**Danio rerio rbm14b RNA-binding protein 14 [A0A0R4IJ04]**

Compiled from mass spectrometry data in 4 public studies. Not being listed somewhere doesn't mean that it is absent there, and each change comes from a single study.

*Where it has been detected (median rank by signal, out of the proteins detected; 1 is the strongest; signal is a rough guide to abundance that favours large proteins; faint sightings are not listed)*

  embryo — rank 3300 of 7700 (1 study)
  liver — rank 3300 of 5200 (1 study)
  larval trunk — rank 4000 of 6800 (1 study)

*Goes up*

  zebrafish PAC2 embryonic cell line cultured cells; day 18 (early stationary phase) vs day 7 (mid-exponential phase): 1.7-fold (n=3)